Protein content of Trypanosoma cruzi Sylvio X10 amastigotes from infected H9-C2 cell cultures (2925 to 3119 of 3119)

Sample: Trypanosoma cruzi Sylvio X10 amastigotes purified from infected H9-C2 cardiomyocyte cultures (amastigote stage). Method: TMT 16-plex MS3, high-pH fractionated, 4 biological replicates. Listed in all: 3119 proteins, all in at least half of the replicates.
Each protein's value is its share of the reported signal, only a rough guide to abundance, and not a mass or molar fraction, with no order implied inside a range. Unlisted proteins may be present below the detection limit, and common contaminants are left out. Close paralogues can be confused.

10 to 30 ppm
C3747_10g228 (Zinc finger, MYND-type containing 10); C3747_13g183 (Nodulin-like domain-containing protein); C3747_148g107 (Uncharacterized protein); C3747_14g253 (Putative glycerol-3-phosphate acyltransferase); C3747_172g19 (MIF4G domain-containing protein); C3747_193g31 (Ubiquitin-fold modifier-conjugating enzyme 1); C3747_1g174c (Dynein light chain roadblock); C3747_258g5 (Ankyrin repeat protein); C3747_25g173 (SBDS-like protein).
C3747_26g205 (Uncharacterized protein); C3747_299g10 (DNA topoisomerase 2); C3747_41g83 (Eukaryotic translation initiation factor 4E-4); C3747_47g47 (Present in the outer mitochondrial membrane proteome 25); C3747_47g91 (EF-hand domain-containing protein); C3747_57g65 (Uncharacterized protein); C3747_57g66 (Putative Mitochondrial ribosomal protein S18); C3747_60g97 (Leucine-rich repeat protein (LRRP)); C3747_68g151 (Putative chaperone DNAJ protein).
C3747_71g13 (Putative poly(A)-specific ribonuclease PARN); C3747_73g445c (Succinate dehydrogenase cytochrome B subunit); C3747_7g412 (XPC-binding domain-containing protein); C3747_9g96 (Xrn1 N-terminal domain-containing protein); C4B63_122g18 (Putative acyl-CoA binding protein); C4B63_13g250 (Flagellar associated protein); C4B63_148g34 (Putative pumilio/PUF RNA binding protein 7); C4B63_157g36 (Putative trans-sialidase, Group II); C4B63_18g183 (Putative damage-specific DNA binding protein).
C4B63_19g114 (COP9 signalosome complex subunit 7); C4B63_1g44 (Uncharacterized protein); C4B63_1g665 (Mucin-associated surface protein (MASP)); C4B63_20g195 (C2HC/C3H-type domain-containing protein); C4B63_227g5 (Transmembrane protein); C4B63_23g188 (Putative kinesin); C4B63_278g5 (Threonylcarbamoyladenosine tRNA methylthiotransferase); C4B63_28g148 (Putative DnaJ chaperone protein); C4B63_28g171 (Putative RNA-binding protein 38).
C4B63_2g33 (FCP1 homology domain-containing protein); C4B63_34g366 (Uncharacterized protein); C4B63_35g99 (Flagellar calcium-binding 24 kDa protein); C4B63_38g158 (Polymerase nucleotidyl transferase domain-containing protein); C4B63_41g81 (DUF866 domain-containing protein); C4B63_43g168 (Uncharacterized protein); C4B63_47g83 (Putative nuclear cap binding complex subunit CBP110); C4B63_4g170 (Abnormal spindle-like microcephaly-associated protein ASH domain-containing protein); C4B63_4g513 (Target of rapamycin complex subunit LST8).
C4B63_52g162 (EF-hand domain-containing protein); C4B63_52g53 (Cilia- and flagella-associated protein 263); C4B63_58g144 (Tetratricopeptide repeat protein); C4B63_5g307 (Putative trans-sialidase, Group V); C4B63_605g4 (Putative retrotransposon hot spot (RHS) protein); C4B63_61g96 (J domain-containing protein); C4B63_63g15 (Ribosomal protein L1p/L10e family); C4B63_6g100 (Putative calmodulin); C4B63_6g412 (Mitochondrial RNA binding complex 1 subunit).
C4B63_70g101 (Uncharacterized protein); C4B63_72g80 (Putative cAMP-specific phosphodiesterase); C4B63_72g82 (Uncharacterized protein); C4B63_7g172 (Uncharacterized protein); C4B63_7g397 (Non-specific serine/threonine protein kinase); C4B63_87g12 (Putative cytochrome c1, heme protein, mitochondrial); C4B63_8g560 (adenine phosphoribosyltransferase); C4B63_9g253 (Variant surface glycoprotein); C4B63_9g323 (Uncharacterized protein).
ECC02_001381 (Cystathione gamma lyase); ECC02_002542 (Retrotransposon hot spot (RHS) protein); ECC02_003625 (Calpain catalytic domain-containing protein); ECC02_012267 (Glyceraldehyde 3-phosphate dehydrogenase NAD(P) binding domain-containing protein); MOQ_000389 (Dynein intermediate chain, putative); MOQ_000399 (Eukaryotic translation initiation factor 3 subunit a); MOQ_000680 (glutamine--fructose-6-phosphate transaminase (isomerizing)); MOQ_001621 (Large ribosomal subunit protein mL43); MOQ_003467 (Uncharacterized protein).
MOQ_004543 (Trans-sialidase, putative); MOQ_004735 (Kinesin, putative); MOQ_004807 (Uncharacterized protein); MOQ_005557 (Paraflagellar rod component, putative); MOQ_006274 (Secretory carrier-associated membrane protein); PZFP1 (Poly-zinc finger protein 1); Tc00.1047053409117.10 (Dynein light chain); Tc00.1047053504149.90 (Uncharacterized protein); Tc00.1047053504153.360 (Succinyl-CoA:3-ketoacid-coenzyme A transferase).
Tc00.1047053505163.60 (Rho termination factor N-terminal domain-containing protein); Tc00.1047053506315.20 (Uncharacterized protein); Tc00.1047053506559.20 (Uncharacterized protein); Tc00.1047053506925.20 (Uncharacterized protein); Tc00.1047053506963.90 (Calmodulin, putative); Tc00.1047053507023.80 (Uncharacterized protein); Tc00.1047053507035.120 (Uncharacterized protein); Tc00.1047053507143.10 (Signal peptidase complex subunit 3); Tc00.1047053507521.30 (Multifunctional methyltransferase subunit TRM112).
Tc00.1047053507547.40 (Enoyl-CoA hydratase/Enoyl-CoA isomerase/3-hydroxyacyl-CoA dehydrogenase, putative); Tc00.1047053507795.100 (Mitochondrial ribosomal protein L3, putative); Tc00.1047053508231.174 (GTPase activating protein); Tc00.1047053508567.49 (Uncharacterized protein); Tc00.1047053508625.150 (L-ribulokinase, putative); Tc00.1047053508961.79 (69 kDa paraflagellar rod protein, putative); Tc00.1047053509683.20 (Trichohyalin-plectin-homology domain-containing protein); Tc00.1047053510301.30 (Uncharacterized protein); Tc00.1047053510305.50 (Uncharacterized protein).
Tc00.1047053510445.61 (Rhodanese domain-containing protein); Tc00.1047053510729.90 (Protein FAM184A/B N-terminal domain-containing protein); Tc00.1047053510885.30 (Uncharacterized protein); Tc00.1047053510897.6 (Dynein light chain); Tc00.1047053511807.60 (Uncharacterized protein); Tc00.1047053511815.50 (C3H1-type domain-containing protein); Tc00.1047053511817.240 (Ribosomal protein L9 domain-containing protein); TCDM_00198 (1-alkyl-2-acetylglycerophosphocholine esterase); TCDM_00470 (Uncharacterized protein).
TCDM_00901 (Copper homeostasis protein cutC homolog); TCDM_01262 (Uncharacterized protein); TCDM_01297 (Heat shock 70 kDa protein); TCDM_01629 (Peroxisomal targeting signal type 2 receptor); TCDM_02021 (U3 small nucleolar RNA-associated protein 13 C-terminal domain-containing protein); TCDM_02039 (Uncharacterized protein); TCDM_02478 (Uncharacterized protein); TCDM_02834 (hydroxyacylglutathione hydrolase); TCDM_03061 (COX assembly mitochondrial protein).
TCDM_03716 (Uncharacterized protein); TCDM_04803 (Abnormal spindle-like microcephaly-associated protein ASH domain-containing protein); TCDM_05158 (Uncharacterized protein); TCDM_05753 (AAA ATPase); TCDM_05949 (Dynein regulatory complex protein 1/2 N-terminal domain-containing protein); TCDM_06318 (Nudix hydrolase domain-containing protein); TCDM_06711 (Uncharacterized protein); TCDM_06750 (Phosphatidylserine synthase); TCDM_06936 (Protein kinase).
TCDM_07197 (GTP-binding elongation factor Tu family); TCDM_07242 (Uncharacterized protein); TCDM_07637 (Carbohydrate-binding/sugar hydrolysis domain-containing protein); TCDM_08147 (BRO1 domain-containing protein); TCDM_08233 (Uncharacterized protein); TCDM_09164 (PUB domain-containing protein); TCDM_10179 (Trans-sialidase); TCDM_13904 (Uncharacterized protein); TCDM_14213 (Dpy-30 motif containing protein).
TCDM_14454 (Dynein light chain).

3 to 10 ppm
C3747_10g289 (Calmodulin); C3747_115g107 (Fibronectin type-III domain-containing protein); C3747_130g53 (Uncharacterized protein); C3747_135g34 (Uncharacterized protein); C3747_14g97 (Uncharacterized protein); C3747_21g57 (Uncharacterized protein); C3747_228g33 (Plasma membrane ATPase); C3747_3g51 (Radial spoke protein 11); C3747_68g128 (Flagellar Member 7); C4B63_11g78 (Uncharacterized protein); C4B63_12g196 (Uncharacterized protein); C4B63_137g9 (IQ calmodulin-binding motif containing protein); C4B63_14g92 (Saposin B-type domain-containing protein); C4B63_16g317 (Putative oxidoreductase); C4B63_16g329 (MYCBP-associated protein); C4B63_188g41 (Uncharacterized protein).
C4B63_18g312 (SET domain-containing protein); C4B63_235g11 (Transmembrane protein); C4B63_235g5 (Ubiquinone biosynthesis protein COQ4 homolog, mitochondrial); C4B63_293g10 (Protein MAK16 homolog); C4B63_293g3 (Uncharacterized protein); C4B63_40g31 (Putative actin-like protein); C4B63_40g98 (Uncharacterized protein); C4B63_4g1393c (U1-type domain-containing protein); C4B63_4g3069c (Cytochrome c oxidase assembly protein COX19); C4B63_4g341 (Putative GPI-anchor transamidase subunit 8 (GPI8)); C4B63_58g137 (Thioesterase domain-containing protein); C4B63_6g263 (Putative membrane-bound acid phosphatase); C4B63_96g92 (Putative retrotransposon hot spot protein (RHS,)); C4B63_9g456 (Putative AMP deaminase); ECC02_001571 (AB hydrolase-1 domain-containing protein); ECC02_001644 (Enoyl reductase (ER) domain-containing protein).
ECC02_003199 (Uncharacterized protein); ECC02_006460 (RRM domain-containing protein); ECC02_013812 (Peptidase M20 dimerisation domain-containing protein); MOQ_001896 (dTDP-glucose 4,6-dehydratase, putative); MOQ_007223 (Methylthioribose-1-phosphate isomerase); Tc00.1047053504797.20 (COX assembly mitochondrial protein); Tc00.1047053507951.160 (Succinate dehydrogenase flavoprotein subunit); Tc00.1047053509683.10 (Uncharacterized protein); Tc00.1047053510431.20 (Uncharacterized protein); Tc00.1047053511249.44 (Vacuolar transporter chaperone, putative); TCDM_00414 (Cilia- and flagella-associated protein 58 central coiled coil domain-containing protein); TCDM_00443 (Uncharacterized protein); TCDM_01046 (Protein-serine/threonine kinase); TCDM_01061 (Metal-binding domain-containing protein); TCDM_01392 (Calpain-like cysteine peptidase); TCDM_03556 (Adenylyl cyclase).
TCDM_04763 (Centrosomal protein POC5); TCDM_06211 (Uncharacterized protein); TCDM_06491 (Fungal lipase-like domain-containing protein); TCDM_06903 (Uncharacterized protein); TCDM_11208 (Uncharacterized protein); TCDM_13869 (MIF4G domain-containing protein).

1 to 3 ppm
C4B63_48g166 (Uncharacterized protein); C4B63_6g582 (Uncharacterized protein); Q9BK50 (Metaciclina III); TCDM_01110 (Protein phosphatase 2C); TCDM_04691 (Coiled-coil flagellar protein, move backward only 2).